lolA – Outer-membrane lipoprotein carrier protein, Pseudomonas aeruginosa [Q9I0M4]

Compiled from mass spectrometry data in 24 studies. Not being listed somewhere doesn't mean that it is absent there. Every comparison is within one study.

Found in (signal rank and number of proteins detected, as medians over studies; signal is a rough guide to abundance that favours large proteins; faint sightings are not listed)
* cultured cells  rank 560 of 2700 (18 studies, middle half 420 to 760)
* cultured cells (Pseudomonas aeruginosa with Pseudomonas phage phiKZ)  rank 700 of 3000 (2 studies, 400 to 1000)
* intracellular in epithelial cells (Pseudomonas aeruginosa with Homo sapiens)  rank 1400 of 4200 (1 study)
* pellicle biofilm  rank 1100 of 1800 (1 study)
* cultured cells (Pseudomonas aeruginosa with Pseudomonas phage WCHPA-P1)  rank 1600 of 3400 (1 study)

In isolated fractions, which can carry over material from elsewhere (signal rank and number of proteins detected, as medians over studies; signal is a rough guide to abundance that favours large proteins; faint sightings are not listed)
* cultured cells, cell surface  rank 100 of 930 (1 study)
* cultured cells, membranes  rank 440 of 3600 (1 study)
* cultured cells, soluble fraction  rank 460 of 2200 (1 study)

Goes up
* hydrogen peroxide (2 h) vs untreated 2 h control [Pseudomonas aeruginosa clinical isolate LESB58 grown in cation-adjusted Mueller-Hinton broth]: 1.6x (n=4)
* 6 h vs 1 h of growth [Pseudomonas aeruginosa PA14 liquid cultures]: 1.6x (n=4)

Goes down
* aztreonam (4 h) vs untreated 4 h control [Pseudomonas aeruginosa clinical isolate LESB58 grown in cation-adjusted Mueller-Hinton broth]: 2.2x (n=4)
* carbenicillin (4 h) vs untreated 4 h control [Pseudomonas aeruginosa clinical isolate LESB58 grown in cation-adjusted Mueller-Hinton broth]: 2.1x (n=4)
* piperacillin (4 h) vs untreated 4 h control [Pseudomonas aeruginosa clinical isolate LESB58 grown in cation-adjusted Mueller-Hinton broth]: 2.6x (n=4)

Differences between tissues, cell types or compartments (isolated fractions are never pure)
* polyphosphate granule-enriched pellet vs whole cell lysate [Pseudomonas aeruginosa UCBPP-PA14 cells grown in minimal medium]: quantified only in Whole lysate (n=2)